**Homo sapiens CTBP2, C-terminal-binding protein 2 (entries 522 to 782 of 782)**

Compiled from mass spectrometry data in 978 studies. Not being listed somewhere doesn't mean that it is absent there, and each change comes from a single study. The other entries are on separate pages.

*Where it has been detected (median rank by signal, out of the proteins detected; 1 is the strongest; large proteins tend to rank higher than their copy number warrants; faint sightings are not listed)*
* renal proximal tubular epithelial cells (Homo sapiens with BK polyomavirus) | #3400 of 7500 (1 study)
* renal proximal tubular epithelial cells | #3400 of 7500 (1 study)
* hepatic progenitor cells | #2300 of 3400 (1 study)
* granulosa cells | #2800 of 5200 (2 studies, 2800 to 2900)
* dermal microvascular endothelial cells | #3200 of 6700 (2 studies, 2400 to 4100)
* MEL202 R625G-DEG cells | #3500 of 7900 (1 study)
* pancreatic cancer cell lines | #2300 of 3500 (1 study)
* perirhinal cortex | #2800 of 4900 (1 study)
* proximal tubular epithelial cells | #3200 of 6400 (1 study)
* urothelial cells (Homo sapiens with BK polyomavirus) | #3500 of 7500 (1 study)
* urothelial cells | #3500 of 7500 (1 study)
* AML blasts | #3100 of 5800 (2 studies, 2000 to 4100)
* pericytes (Homo sapiens with Human immunodeficiency virus 1 with Severe acute respiratory syndrome coronavirus 2) | #3200 of 6500 (1 study)
* acute myeloid leukemia cells | #2600 of 4300 (1 study)
* HK-2 cells (Homo sapiens with Severe acute respiratory syndrome coronavirus 2) | #2700 of 4300 (1 study)
* U937 cells | #3000 of 5400 (2 studies, 2800 to 3100)
* stem cell-derived cardiomyocyte aggregates | #2600 of 4000 (1 study)
* mesenchymal stem cells | #3400 of 6900 (2 studies, 3200 to 3600)
* Mono-Mac-6 cells | #3200 of 6000 (1 study)
* intermediate monocytes | #2600 of 4100 (1 study)
* skin organoid epidermis | #3500 of 7100 (1 study)
* entorhinal cortex | #2900 of 4800 (1 study)
* hepatic stellate cells | #3300 of 6400 (1 study)
* osteoblasts | #3500 of 7100 (1 study)
* rectal cancer | #2600 of 4000 (1 study)
* HFFF-TERT fibroblasts (Homo sapiens with human cytomegalovirus) | #3200 of 5800 (1 study)
* pericytes (Homo sapiens with Severe acute respiratory syndrome coronavirus 2) | #3400 of 6500 (1 study)
* prefrontal cortex | #3900 of 8500 (1 study)
* MM6 cells | #3200 of 5900 (1 study)
* LM2 cells | #3600 of 7400 (1 study)
* monocyte-derived macrophages | #3200 of 5800 (4 studies, 960 to 3400)
* NCI-H1568 cells | #3600 of 7200 (1 study)
* brain | #3200 of 5700 (2 studies, 3200 to 3300)
* U1 cells (Homo sapiens with Human immunodeficiency virus 1) | #3400 of 6400 (1 study)
* endothelial cells | #2800 of 4300 (1 study)
* frontal cortex | #3200 of 5500 (2 studies, 2900 to 3500)
* colon goblet cells | #3600 of 6800 (1 study)
* MCF7 and T47D cells | #3700 of 7400 (1 study)
* Panc 10.05 cells | #3200 of 5500 (1 study)
* kidney tubulointerstitium | #3600 of 6800 (1 study)
* SK-N-SH cells (Homo sapiens with Severe acute respiratory syndrome coronavirus 2) | #3000 of 4600 (1 study)
* astrocytes (Homo sapiens with Human immunodeficiency virus 1 with Severe acute respiratory syndrome coronavirus 2) | #3300 of 5600 (1 study)
* kidney | #3000 of 4700 (2 studies, 2100 to 4000)
* ovarian clear cell carcinoma cells | #3500 of 6100 (1 study)
* kidney cortex | #3500 of 6200 (1 study)
* HCCLM3 cells | #3400 of 5800 (1 study)
* bronchoalveolar lavage fluid | #3000 of 4600 (1 study)
* astrocytes (Homo sapiens with Severe acute respiratory syndrome coronavirus 2) | #3300 of 5600 (1 study)
* glioblastoma cells | #3600 of 6400 (5 studies, 1600 to 4100)
* GP2d cells | #3500 of 6200 (1 study)
* head and neck squamous cell carcinoma tumor | #4400 of 9200 (1 study)
* bile duct | #3100 of 4600 (1 study)
* Ewing sarcoma xenograft tumors (Homo sapiens with Mus musculus) | #3400 of 5600 (1 study)
* Huh7 cells (Homo sapiens with Severe acute respiratory syndrome coronavirus 2) | #3600 of 5900 (2 studies, 2900 to 4200)
* aortic smooth muscle cells | #3400 of 5300 (1 study)
* Hep3B2.1-7 cells | #3900 of 6600 (1 study)
* skeletal muscle | #3400 of 5100 (1 study)
* vertebra | #3600 of 5700 (1 study)
* mammary xenograft tumor (Homo sapiens with Mus musculus) | #4400 of 8100 (1 study)
* substantia nigra | #3600 of 5200 (1 study)
* pelvis | #3700 of 5400 (1 study)
* cerebral cortex | #4000 of 6100 (2 studies, 3600 to 4400)
* iPSC-derived retinal pigment epithelium | #4400 of 7600 (1 study)
* 1BR3-hTERT cells | #4600 of 7400 (1 study)
* valve interstitial cells | #4700 of 7600 (1 study)
* cultured breast cell line | #4500 of 6900 (1 study)
* foreskin fibroblasts | #4600 of 7200 (1 study)
* SNU-423 cells | #4500 of 6600 (1 study)
* lymphoma cell lines | #5800 of 9100 (1 study)

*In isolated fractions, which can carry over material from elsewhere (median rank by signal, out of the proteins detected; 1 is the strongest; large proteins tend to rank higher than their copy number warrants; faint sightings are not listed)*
* IMR-90 cells, insoluble fraction | #230 of 7300 (1 study)
* HL-60 cells, nucleus | #260 of 1900 (1 study)
* HEK293F cells, nucleus | #580 of 5100 (1 study)
* BEAS-2B cells, nucleus | #540 of 3600 (1 study)
* fetal cortex cerebroids, soluble ECM fraction | #480 of 2800 (1 study)
* HEK293 cells, chromatin | #630 of 4500 (1 study)
* HEK293 cells, nucleoplasm | #570 of 3700 (2 studies, 480 to 660)
* BLaER1 cells, chromatin | #680 of 4800 (1 study)
* AGS cells, extracellular vesicles (Homo sapiens with Helicobacter pylori) | #400 of 1600 (1 study)
* U2OS cells, nucleus | #580 of 3100 (1 study)
* naive pluripotent stem cells, chromatin | #810 of 5600 (1 study)
* AGS cells, extracellular vesicles | #410 of 1400 (1 study)
* iPSC-derived cortical neurons, insoluble fraction | #710 of 3200 (1 study)
* HCT116 cells, nucleus | #770 of 3500 (1 study)
* KM12L4a cells, culture medium | #730 of 2700 (1 study)
* KBM-7 cells, chromatin | #790 of 3200 (1 study)
* HCT116 cells, cytoplasm | #800 of 3200 (1 study)
* foreskin fibroblasts, nucleus | #970 of 4500 (1 study)
* HAP1 cells, nucleus | #720 of 2400 (1 study)
* T128 cells, cell surface | #770 of 2800 (1 study)
* fibroblasts, nucleus | #1400 of 6600 (1 study)
* kidney organoids, extracellular matrix | #1000 of 3500 (1 study)
* IMR-90 cells, soluble fraction | #1500 of 7100 (1 study)
* HEK293 cells, mitochondria | #1500 of 7000 (2 studies, 1500 to 1600)
* fibroblasts, nucleus (Homo sapiens with Murine respirovirus) | #1500 of 6600 (1 study)
* retina, lysis buffer extract | #1200 of 4400 (1 study)
* LAPC-4 cells, extracellular vesicles | #1400 of 5600 (1 study)
* retina, RIPA buffer extract | #1300 of 4600 (1 study)
* HEK293T cells, microsomes | #1600 of 5600 (1 study)
* foreskin fibroblasts, cytoplasm | #1700 of 5900 (1 study)

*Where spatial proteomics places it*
* nucleus | NCI-H1568 cells, NCI-H1975 cells, NCI-H2009 cells, NCI-H727 cells, U2OS cells, liver, SGBS adipocytes, SGBS preadipocytes

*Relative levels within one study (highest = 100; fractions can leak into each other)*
* HCC38 cells 100, HCC1419 cells 68, CAL-51 cells 65, MCF7 cells 63, down to BT-20 cells 53
* HCC1599 cells 100, HCC2157 cells 86, MDA-MB-453 cells 82, HCC1937 cells 66, down to BT-549 cells 58
* induced pluripotent stem cells 100, neural progenitor cells 55, cortical neurons 40
* liver sinusoidal endothelial cells 100, Kupffer cells 36, hepatic stellate cells 20
* induced pluripotent stem cells 100, embryoid bodies 73, foreskin fibroblasts 40
* induced pluripotent stem cells 100, HT-29 cells 58, RKO cells 35
* RS4;11 cells cell surface 100, BEL-1 cells cell surface 80, REH cells cell surface 53, EBV B lymphoblastoid cells cell surface 42, down to SEM cells cell surface 42
* Kasumi-1 cells 100, RS4;11 cells 77, HEL92.1.7 cells 70, ME-1 cells 69, down to MM1 cells 5
* A375 cells 100, RPMI-7951 cells 96, SH-4 cells 73, G-361 cells 57, down to SK-MEL-3 cells 32
* COG-LL-402h cells 100, RCH-ACV cells 91, COG-LL-319h cells 88, SEM cells 88, down to MOLT-4 cells 26
* SU.86.86 cells 100, KYSE-270 cells 66, TT cells 42, COR-L24 cells 31
* embryonic stem cells 100, 2102Ep cells 49
* induced pluripotent stem cells 100, iPSC-derived endothelial cells 36, HUVEC 33
* HEK293T cells 100, SK-N-AS cells 86, CAL-33 cells 82, Jurkat cells 7
* HLF cells 100, PH5CH hepatocytes 84, HuH-6 cells 78, HLE cells 75, down to HuH-1 cells 19
* NCI-H1975 cells 100, MCF7 cells 92, SK-MEL-2 cells 80, NCI-H2030 cells 77, down to Jurkat cells 7
* HPAC cells 100, SW1990 cells 98, PANC-1 cells 76, Panc 10.05 cells 67, down to AsPC-1 cells 31
* HEK293 cells 100, U2OS cells 75, MCF7 cells 55, LNCaP cells 52, down to HepG2 cells 1
* HLF cells 100, PH5CH cells 84, Huh-6 cells 78, HLE cells 76, down to HuH-1 cells 19
* NIH:OVCAR-3 cells 100, OVSAHO cells 78, A2780 cells 74, CaOV3 cells 72, down to JHOC-5 cells 24
* fractions of neural stem cells: nucleus 100, whole 45, cytosol 32
* MOLM-16 cells 100, NOMO-1 cells 36
* fractions of HEK293T cells: whole 100, microsomes 76, REEP5-positive ER membrane vesicles 48
* fractions of HEK293T cells: whole 100, microsomes 55, SEC61b-positive ER membrane vesicles 20

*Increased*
* surgically resected breast tissue from patients with triple-negative breast cancer; triple-negative breast tumor vs matched adjacent non-tumor tissue: 1.6-fold (n=9)
* human HEK293 cells; MRPS27 knockout vs wild type: 1.8-fold (n=4)
* mitochondria isolated from human HEK293 cells; MG132 vs untreated, in wild type: 2.2-fold (n=3)
* human HEK293T cells; MG132 vs DMSO in cysteine-free medium: 1.5-fold (n=4)
* day-12 induced neurons derived from human H9 embryonic stem cells; FAM134A/B/C, TEX264 and CCPG1 quintuple knockout vs wild type: 1.3-fold (n=3)
* human induced pluripotent stem cells 201B7 vs human dermal fibroblasts HDF1388 in culture; iPSC 201B7 vs parental dermal fibroblasts: quantified only in iPSC (n=3)
* human iPSC-derived (KOLF2.1J) neurons differentiated for 21 days; HSV-1 (MOI 1, 5 days) vs mock infection: 1.6-fold (n=3)
* formalin-fixed paraffin-embedded liver tissue from patients with hepatocellular carcinoma; lymphocyte-rich hepatocellular carcinoma vs adjacent normal tissue: 2.3-fold (n=13)
* human MCF-7 breast cancer cells FACS-sorted from 3D spheroids; co-culture with neural progenitor cells vs spheroids alone: 1.3-fold (n=4)
* formalin-fixed paraffin-embedded pancreas tissue from people; pancreatoblastoma vs normal: 2.6-fold (n=9)
* formalin-fixed paraffin-embedded pancreas tissue from people; pancreatic ductal adenocarcinoma vs normal: 2.2-fold (n=9)
* post-mortem middle temporal lobe grey matter from human donors; early-onset Alzheimer's disease vs age-matched cognitively unimpaired younger controls: 1.7-fold (n=11)

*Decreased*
* human 1BR3-hTERT immortalized fibroblasts; 6 Gy irradiation (48 h) vs untreated, in PBRM1 knockout cells: 1.4-fold (n=2)
* human 22Rv1 prostate cancer cells vs human RWPE-1 benign prostate epithelial cells; 22Rv1 prostate cancer cells vs benign RWPE-1 cells, both in MEM: 3.9-fold (n=3)
* human A375 melanoma cells; CR-1-31-B (10 nM, 36 h) vs DMSO: 1.8-fold (n=4)
* primary B cells isolated from human peripheral blood and cultured; EBV infection (4 days) vs uninfected: 1.6-fold (n=3)
* primary B cells isolated from human peripheral blood and cultured; EBV infection (7 days) vs uninfected: 1.7-fold (n=3)
* primary B cells isolated from human peripheral blood and cultured; EBV infection (14 days) vs uninfected: 1.7-fold (n=3)
* human bone marrow-derived mesenchymal stromal cells expanded in culture; adipogenic differentiation (14 days) vs undifferentiated: 2.8-fold (n=5)
* human cerebral organoids derived from stem cells; day 25 vs day 0 of differentiation: 1.6-fold (n=4)
* human cerebral organoids derived from stem cells; day 43 vs day 0 of differentiation: 1.5-fold (n=4)
* human cerebral organoids derived from stem cells; day 70 vs day 0 of differentiation: 1.6-fold (n=4)
* human cerebral organoids derived from stem cells; day 120 vs day 0 of differentiation: 1.8-fold (n=4)
* human colorectal cancer patient-derived organoid cells; IKKα knockout vs wild type: 2-fold (n=3)
* 10-week cortical organoids differentiated from human induced pluripotent stem cells vs human induced pluripotent stem cells (UCLiOO017-A-1 line); cortical organoids (IDMA medium) vs undifferentiated iPSCs: 1.8-fold (n=3)
* 10-week cortical organoids differentiated from human induced pluripotent stem cells vs human induced pluripotent stem cells (UCLiOO017-A-1 line); cortical organoids (BrainPhys medium) vs undifferentiated iPSCs: 1.6-fold (n=3)
* adipocytes differentiated in culture from stromal vascular fraction cells of human subcutaneous adipose tissue; rosiglitazone vs solvent control: 1.6-fold (n=7)
* conditioned medium of human DiFi colorectal cancer cells; 3D bioreactor vs 2D plate culture, exomeres: quantified only in Exomere 2D (n=3)
* embryoid bodies differentiated from human hi12 iPSCs vs human hi12 induced pluripotent stem cells; embryoid bodies vs iPSCs: 1.3-fold (n=3)
* embryoid bodies differentiated from human HS980 embryonic stem cells vs human HS980 embryonic stem cells; embryoid body differentiation vs undifferentiated stem cells: 1.3-fold (n=3)
* human induced pluripotent stem cells undergoing hepatogenic differentiation; day 12 of hepatogenic differentiation vs day 0 undifferentiated: 5-fold (n=4)
* human induced pluripotent stem cells undergoing hepatogenic differentiation; day 12 of HC3X differentiation vs day 0 undifferentiated: 4.5-fold (n=4)
* human induced pluripotent stem cells undergoing hepatogenic differentiation; day 20 of HC3X differentiation vs day 0 undifferentiated: 5-fold (n=4)
* human HT-1080 cells; PSTK knockout vs wild type: 1.6-fold (n=5)
* human HT-1080 cells; PSTK knockout vs wild type, both treated with BSO: 1.8-fold (n=5)
* human hTERT RPE-1 retinal pigment epithelial cells; ionizing radiation-induced senescence vs proliferating cells: 2.4-fold (n=4)
* induced hepatocytes differentiated from human iPSCs in culture vs human induced pluripotent stem cells; induced hepatocytes vs iPSCs, both control: 1.8-fold (n=5)
* human hiPSC-derived Ngn2-induced neurons vs human hiPSCs; Ngn2-induced neurons (18 days) vs hiPSCs: 3.3-fold (n=2)
* H9 human embryonic stem cells differentiating into induced neurons by NGN2 induction; day 1 vs day 0 of neuronal differentiation: 1.3-fold (n=2)
* H9 human embryonic stem cells differentiating into induced neurons by NGN2 induction; day 2 vs day 0 of neuronal differentiation: 1.6-fold (n=2)
* H9 human embryonic stem cells differentiating into induced neurons by NGN2 induction; day 4 vs day 0 of neuronal differentiation: 1.5-fold (n=2)
* H9 human embryonic stem cells differentiating into induced neurons by NGN2 induction; day 6 vs day 0 of neuronal differentiation: 1.5-fold (n=2)
* human iPSC-derived NGN2-induced glial-free excitatory neurons (igNeurons) differentiated from iPSCs; 9 days of differentiation vs undifferentiated iPSCs: 1.8-fold (n=3)
* human iPSC-derived NGN2-induced glial-free excitatory neurons (igNeurons) differentiated from iPSCs; day 21 vs day 15 of differentiation: 1.5-fold (n=3)
* human iPSC-derived NGN2-induced glial-free excitatory neurons (igNeurons) differentiated from iPSCs; day 40 neurons vs undifferentiated iPSCs: 4.5-fold (n=3)
* human iPSC-derived cardiomyocytes; day 60 vs day 5 of maturation, wild type: 6.9-fold (n=3)
* human iPSC-derived cardiomyocytes; day 60 vs day 5 of maturation, cTnC D65A mutant: 1.9-fold (n=3)
* human iPSC-derived endothelial cells vs human induced pluripotent stem cells; iPSC-derived endothelial cells (day 21) vs undifferentiated iPSCs: 2.7-fold (n=3)
* human induced pluripotent stem cells differentiated into keratinocytes in culture; day 17 of differentiation vs day 0: 1.6-fold (n=5)
* human induced pluripotent stem cells differentiated into keratinocytes in culture; passage 0 vs day 17 of differentiation: 1.6-fold (n=5)
* human KOLF2.1J iPSCs differentiated into neurons in culture; day 28 of neuronal differentiation vs undifferentiated iPSCs: 1.8-fold (n=5)
* human Ff-I01 iPSCs differentiated into hepatocyte-like cells in 2D culture; day 4 of differentiation vs day 0 iPSCs: 2.2-fold (n=2)
* human Ff-I01 iPSCs differentiated into hepatocyte-like cells in 2D culture; day 7 of differentiation vs day 0 iPSCs: 3.2-fold (n=3)
* human Ff-I01 iPSCs differentiated into hepatocyte-like cells in 2D culture; day 9 of differentiation vs day 0 iPSCs: 2.6-fold (n=3)
* human Ff-I01 iPSCs differentiated into hepatocyte-like cells in 2D culture; day 11 of differentiation vs day 0 iPSCs: 2.6-fold (n=3); this study has 3 more such comparisons
* human jejunal enteroids derived from adult stem cells; apical-out suspension culture vs Matrigel culture, both in differentiation medium for 6 days: 1.8-fold (n=4)
* human KM-12 colorectal cancer cells; 100 nM CG-428 (2 h) vs DMSO: 1.5-fold (n=3)
* fresh-frozen tumour tissue from patients with liver or bile duct cancers; hepatocellular carcinoma vs intrahepatic cholangiocarcinoma on normal liver: 3-fold (n=6)
* human LNCaP prostate cancer cells vs human RWPE-1 benign prostate epithelial cells; LNCaP prostate cancer cells vs benign RWPE-1 cells, both in MEM: 1.7-fold (n=3)
* human MCF-7 breast cancer cells; FGF2 (24 h) vs control: 1.6-fold (n=3)
* human MCF-7 breast cancer cells; FGF4 (24 h) vs control: 1.5-fold (n=3)
* human MDA-MB-231 breast cancer cells; palbociclib (7 days) vs DMSO, in serum-containing medium: 1.7-fold (n=2)
* human MDA-MB-231 breast cancer cells; palbociclib (7 days) vs DMSO, serum-free medium for the last 24 h: 1.7-fold (n=3)
* primary human myotubes differentiated in culture from skeletal muscle myoblasts in serum-free medium; IGF1 supplementation vs none, day 5 of differentiation: 1.7-fold (n=4)
* primary human myotubes differentiated in culture from skeletal muscle myoblasts in serum-free medium; day 10 vs day 1 of differentiation, without IGF1: 2-fold (n=4)
* primary human myotubes differentiated in culture from skeletal muscle myoblasts in serum-free medium; day 10 vs day 1 of differentiation, with IGF1: 1.8-fold (n=4)
* neural progenitor cells differentiated from human induced pluripotent stem cells vs human induced pluripotent stem cells; neural progenitor cells vs pluripotent stem cells: 1.8-fold (n=6)
* pancreatic cells differentiated in vitro from human embryonic stem cell line HUES8; day 59 duct-like organoids vs day 13 pancreatic progenitors: 1.4-fold (n=3)
* human PC3 prostate cancer cells vs human RWPE-1 benign prostate epithelial cells; PC3 prostate cancer cells vs benign RWPE-1 cells, both in MEM: 2.9-fold (n=3)
* human SH-SY5Y neuroblastoma cells; differentiation for 10 days vs undifferentiated, wild type: 1.6-fold (n=3)
* human WI-38 fibroblast cells; aging vs control: 2.1-fold

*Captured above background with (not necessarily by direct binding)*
* anti-EZH1 pull-downs from human fibroblasts vs anti-IgG pull-downs from human fibroblasts; EZH1 pull-down vs IgG control, cycling cells: 5-fold (n=3)
* BioID streptavidin pull-downs of BirA*-GR from human Flp-In T-REx 293 cells vs streptavidin pull-downs of BirA* control from human Flp-In T-REx 293 cells; BirA*-GR pull-down vs BirA* alone, both with dexamethasone: 4.5-fold (n=2)
* biotinylated DNA pull-downs from nuclear extracts of human glioblastoma stem cells; IQGAP3 promoter region 1 DNA pull-down vs control pull-down: 5.2-fold (n=2)
* chromatin immunoprecipitates from doxycycline-induced human H9-TCF7L1 embryonic stem cells; anti-FLAG (FLAG-TCF7L1) pull-down vs IgG control: 12-fold (n=3)
* anti-FLAG pull-downs from human HAP1 cells; HDAC1-FLAG pull-down vs control pull-down: 53-fold (n=3)
* anti-HA pull-downs from formaldehyde-crosslinked human HAP1 cells; SRBD1-HA pull-down vs parental cells without HA tag: 2.5-fold (n=4)
* streptavidin pull-downs from human HCT116 cells; RPN11-tag pull-down vs untagged wild-type control, both crosslinked: 2.9-fold (n=2)
* nascent DNA iPOND pull-downs from human HCT116 cells; EdU-biotin nascent DNA pull-down vs no biotin-azide control: quantified only in untreated (n=3)
* anti-HA pull-downs from human HEK293 cells; P44L HA-N-MYC pull-down vs control pull-down: quantified only in P44L N-MYC (n=2)
* anti-GFP chromatin pull-downs from human HEK293T cells with doxycycline-induced GFP-tagged protein; ZBTB11-GFP pull-down vs GFP alone: quantified only in ZBTB11-GFP (n=2)
* anti-GFP chromatin pull-downs from human HEK293T cells with doxycycline-induced GFP-tagged protein; ZBTB7A-GFP pull-down vs GFP alone: quantified only in ZBTB7A-GFP (n=2)
* streptavidin pull-downs of biotinylated proteins from live human HEK293T cells expressing APEX2 constructs; APEX2-lamin A fusion vs free APEX2: 2.2-fold (n=4)
* streptavidin pull-downs of biotinylated proteins from human HEK293 T-REx cells expressing miniTurboID-V5; PRICKLE2 miniTurboID vs miniTurboID alone: 3.9-fold (n=5)
* anti-FLAG pull-downs from nuclear extract of human induced pluripotent stem cells; MBD3-3xFLAG pull-down vs untagged control pull-down: quantified only in MBD3-FLAG (n=3)
* RIME pull-downs from human LNCaP prostate cancer cells; ARNTL pull-down vs IgG, cells treated with enzalutamide for 48 h: 2.3-fold (n=4)
* streptavidin pull-downs of BioID fusions from human LNCaP cells; FOXA1-BioID vs GFP-BioID: 2.1-fold (n=3)
* anti-Flag BAR pull-downs from human MCF7-Tet-Off cells with inducible ERα-Flag; ERα-Flag BAR without doxycycline vs with doxycycline (ERα-Flag silenced): 3.1-fold (n=3)
* RIME pull-downs from human MCF-7 cells; TRIM24 pull-down vs IgG: quantified only in MCF-7 TRIM24 (n=4)
* RIME pull-downs from human MCF7 cells; anti-ER pull-down vs rabbit IgG, both DMSO-treated: 6.7-fold (n=4)
* RIME pull-downs from human MCF7 cells; anti-ER pull-down vs rabbit IgG, both Nutlin-treated: 5.6-fold (n=4)
* streptavidin pull-downs of biotinylated proteins from human MRC-5/hTERT lung fibroblasts expressing TurboID fusions; STAT1-TurboID vs TurboID-GFP, both with IFN-α2 for 20 min: quantified only in STAT1 20 min (n=3)
* streptavidin pull-downs of BioID fusions from human NCI-H660 cells; FOXA1-BioID vs GFP-BioID: quantified only in FOXA1 bait (n=3)
* streptavidin pull-downs of BioID fusions from human NCI-H660 cells; FOXA2-BioID vs GFP-BioID: quantified only in FOXA2 bait (n=3)
* affinity purifications from human OVCAR5 cells; PPP4R3A-Venus vs Venus alone, V5 control cells, untreated: quantified only in V5 R3A (n=3)
* anti-HA pull-downs from human SH-SY5Y cells stably expressing HA-FLAG-tagged proteins; HA-FLAG-CCNF pull-down vs HA-FLAG-TBC1D7 pull-down: 4.7-fold (n=3)
* streptavidin pull-downs from human U2OS cells expressing myc-BirA* constructs; myc-BirA*-TLE3 proximity labelling vs myc-BirA* alone: quantified only in TLE3 bait (n=2)
* immunoprecipitates from human U2OS cells; MCL1 pull-down vs control IgG, in control siRNA cells: 5.7-fold (n=3)
* immunoprecipitates from human U2OS cells; MCL1 pull-down vs control IgG, in HUWE1 siRNA cells: 3.8-fold (n=3)
* RIME chromatin pull-downs from human VCaP cells; SUMO2/3 pull-down vs IgG control pull-down, vehicle-treated: 32-fold (n=3)
* RIME chromatin pull-downs from human VCaP cells; AR pull-down vs normal rabbit serum control pull-down, both with DHT for 2 h: quantified only in AR DMSO DHT (n=3)

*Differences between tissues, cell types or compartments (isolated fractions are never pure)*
* Homo sapiens; blood outgrowth endothelial cells vs umbilical vein endothelial cells, both untreated: 1.9-fold lower (n=3)
* archival FFPE triple-negative breast cancer tissue, laser-microdissected cellular neighborhoods; immune-enriched vs tumor-enriched cellular neighborhood: 2.7-fold lower (n=4)
* cortical brain tissue of healthy adult humans; isolated cerebral vessels vs bulk cortical tissue: 2.4-fold higher (n=4)
* Homo sapiens cultured cells; nucleus vs cytoplasm in mock-infected cells: 4.4-fold higher (n=4)
* conditioned medium of human DiFi colorectal cancer cells; supermeres vs extracellular vesicle pellet, 2D culture: 4.1-fold lower (n=3)
* conditioned medium of human DiFi colorectal cancer cells; exomeres vs extracellular vesicle pellet, 3D culture: quantified only in EV pellet 3D (n=3)
* conditioned medium of human DiFi colorectal cancer cells; supermeres vs extracellular vesicle pellet, 3D culture: quantified only in EV pellet 3D (n=3)
* Homo sapiens; fibroblasts vs iPSCs: 2.5-fold lower (n=3)
* Homo sapiens; foreskin fibroblasts vs H9 embryonic stem cells: 1.7-fold lower (n=3)
* Homo sapiens; foreskin fibroblasts vs HS980 embryonic stem cells: 1.7-fold lower (n=3)
* Homo sapiens foreskin fibroblasts; nuclear vs cytoplasmic fraction, mock-infected: 2.4-fold higher (n=3)
* Homo sapiens HEK293F cells; nuclear fraction vs cytoplasmic fraction: 8.9-fold higher (n=4)
* human HEK293T cells expressing cleavable epitope-tagged REEP5; microsomes vs cell lysate: 1.4-fold lower (n=3)
* human HEK293T cells expressing cleavable epitope-tagged SEC61b; microsomes vs cell lysate: 1.8-fold lower (n=3)
* Homo sapiens; hepatic stellate cells vs hepatocytes: quantified only in Stellate cells (n=3)
* Homo sapiens; HepG2 cells vs PH5CH hepatocytes: 2.5-fold lower (n=3)
* Homo sapiens; HT-29 cells vs iPSCs: 1.7-fold lower (n=3)
* Homo sapiens; HUVECs vs iPSCs: 2.8-fold lower (n=3)
* Homo sapiens iPSC-derived cortical neurons; neurites vs somata, wild-type ZNF804A: 1.7-fold lower (n=5)
* Homo sapiens; KURAMOCHI vs OVSAHO cells: 1.8-fold lower (n=6)
* Homo sapiens; KURAMOCHI vs NIHOVCAR3 cells: 2.3-fold lower (n=6)
* Homo sapiens; KURAMOCHI vs CAOV3 cells: 1.7-fold lower (n=6)
* sorted cells of the IDH1-mutant astrocytoma-derived line LGG275 after growth factor withdrawal; CD44-negative GLAST-negative oligodendrocyte-like cells vs CD44-positive GLAST-positive astrocyte-like cells: 2.1-fold higher (n=3)
* extracellular vesicles from human MDA-MB-231 breast cancer cells; MoVes vs small EVs: 1.5-fold lower (n=3)
* human neural stem cells; nucleus vs whole cell input: 2.1-fold higher (n=4)
* human neural stem cells; nucleus vs cytosol: 2.7-fold higher (n=4)
* Homo sapiens; hSYN1::dTomato+ neurons vs SOX2::EGFP+ progenitors at day 90: 1.3-fold lower (n=3)
* Homo sapiens; RKO cells vs iPSCs: 2.9-fold lower (n=3)

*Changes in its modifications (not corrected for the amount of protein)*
* S365 phosphorylation (P56545): human DLD-1 cells; 10% serum (10 min) vs untreated: 2-fold higher (n=4)
* S365 phosphorylation (P56545): human skin-derived mast cells cultured from skin; SCF (30 min) vs untreated: quantified only in SCF 30 min (n=3)
* S365 phosphorylation (P56545): human skin-derived mast cells cultured from foreskin tissue; SCF (30 min) vs untreated: quantified only in SCF 30 min (n=3)
* S424 phosphorylation (P56545): human cardiac myocytes (HCM) in culture; 10% serum (10 min) vs untreated: 8.6-fold lower (n=4)
* S424 phosphorylation (P56545): human DLD-1 cells; 10% serum (10 min) vs untreated: 2.4-fold lower (n=4)
* S424 phosphorylation (P56545): human SH-SY5Y neuroblastoma cells, serum-starved for 4 h; insulin (10 nM, 15 min) vs unstimulated: 3.1-fold lower (n=5)
* S424 phosphorylation (P56545): human SH-SY5Y neuroblastoma cells, serum-starved for 4 h; IGF-1 (10 nM, 15 min) vs unstimulated: 2.8-fold lower (n=6)
* S424 phosphorylation (P56545): human SH-SY5Y neuroblastoma cells, serum-starved for 4 h; 1Ins analog (10 nM, 15 min) vs unstimulated: 2.9-fold lower (n=6)